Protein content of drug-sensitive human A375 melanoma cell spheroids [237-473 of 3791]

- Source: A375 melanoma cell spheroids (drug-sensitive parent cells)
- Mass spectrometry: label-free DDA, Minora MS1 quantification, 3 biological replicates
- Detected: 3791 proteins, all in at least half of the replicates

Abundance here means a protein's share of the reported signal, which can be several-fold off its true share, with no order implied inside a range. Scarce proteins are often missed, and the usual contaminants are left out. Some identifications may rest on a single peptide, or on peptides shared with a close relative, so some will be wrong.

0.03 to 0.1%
- AARS1
- ACOT7
- ACTR3
- AHCY
- AIFM1
- AIMP1
- AKAP12
- AKR1B1
- ALDH18A1
- ALDH1A3
- ALDH9A1
- ALDOC
- ANP32B
- ANPEP
- AP2A1
- AP2B1
- APMAP
- ARF1
- ARF4
- ARHGDIA
- ATIC
- ATP2A2
- ATP6V1A
- BCAP31
- C1QBP
- CALU
- CAPZA1
- CAPZB
- CBR1
- CBX3
- CDC37
- CHMP2A
- CLIC1
- CMPK1
- COPB1
- COPB2
- COPG1
- COX6C
- CROCC
- CS
- CSE1L
- CTNNA1
- CTSB
- CTSD
- DARS1
- DDOST
- DDX1
- DDX21
- DDX3X
- DDX5
- DHX15
- DLST
- DSTN
- ECH1
- EEF1D
- EFL1
- EFTUD2
- EIF2S1
- EIF3A
- EIF3B
- EIF3C
- EIF3I
- ELAVL1
- ESYT1
- ETFA
- EWSR1
- FBL
- FH
- FKBP1A
- FKBP4
- FUBP3
- G3BP1
- G6PD
- GART
- GCN1
- GDI1
- GLUD1
- GNAS
- GNB1
- GOT1
- GRHPR
- H1-5
- H2AC20
- H2AZ2
- H3BN98 40S ribosomal protein S15a
- HADHB
- HARS1
- HDGF
- HGSNAT
- HK1
- HLA-DRA
- HLA-DRB1
- HMGA1
- HMGA2
- HMGB2
- HNRNPA3
- HNRNPAB
- HNRNPF
- HNRNPR
- HNRNPUL1
- HSD17B10
- HSPB1
- HUWE1
- IARS1
- IARS2
- IDH1
- IDH2
- IGF2BP3
- ILF2
- IMMT
- J3QQQ9 KOW domain-containing protein
- KARS1
- KHDRBS1
- KIF5B
- KPNB1
- KRT8
- LAP3
- LARS1
- LMAN2
- LRPPRC
- LRRC59
- LTA4H
- MRPL13
- MTHFD1
- MVP
- MYBBP1A
- MYH10
- NACA
- NANS
- NAP1L1
- NARS1
- NAT10
- NDRG1
- NOP16
- NOP2
- NOP56
- NOP58
- NPEPPS
- NSUN2
- NUMA1
- PCNA
- PDCD6IP
- PEBP1
- PEDS1-UBE2V1
- PGD
- PGM1
- PHB1
- PHGDH
- PLGRKT
- PLOD1
- PPP1CB
- PRDX3
- PRDX5
- PRMT1
- PRPF19
- PSIP1
- PSMA1
- PSMA7
- PSMC1
- PSMD1
- PSMD11
- PSMD3
- RAB14
- RARS1
- RBMX
- RCC2
- RNH1
- RNPEP
- RPL10
- RPL11
- RPL13A
- RPL18A
- RPL19
- RPL21
- RPL22
- RPL24
- RPL27A
- RPL31
- RPL32
- RPL35
- RPL38
- RPL9
- RPN2
- RPS10
- RPS12
- RPS13
- RPS14
- RPS15
- RPS19
- RPS20
- RPS21
- RPS24
- RPS26
- RPS27
- RPS28
- RPSA
- RRBP1
- RTN4
- RUVBL2
- S100A13
- SDHA
- SERBP1
- SERPINB6
- SERPINE2
- SF3B1
- SF3B2
- SF3B3
- SH3BGRL3
- SHMT2
- SLAIN2
- SLC25A12
- SLC25A3
- SNRNP200
- SNRPD2
- SRSF1
- SRSF7
- SUPT16H
- TARS1
- TIAL1
- TMTC3
- TOP1
- TRIM25
- TXN
- TXNRD1
- U2AF2
- UBA2
- UBAP2L
- UGGT1
- UPF1
- USP7
- VARS1
- VDAC2
- WARS1
- WDR1
- XPO1
- YWHAQ
- ZFHX3